== Maltol sulfate ==

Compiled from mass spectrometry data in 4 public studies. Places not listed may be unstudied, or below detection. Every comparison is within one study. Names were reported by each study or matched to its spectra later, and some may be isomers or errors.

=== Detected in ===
• blood plasma (Homo sapiens)	2 studies
• colon mucosa (Mus musculus)	1 study
• blood plasma (Rattus norvegicus)	1 study

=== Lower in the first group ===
• blood plasma of untrained adult men in the moderate-intensity exercise arm; immediately after moderate-intensity exercise vs before exercise: 1.6-fold (n=9)
• blood plasma of untrained adult men in the sprint-interval exercise arm; 3 h after sprint-interval exercise vs before exercise: 2.3-fold (n=10)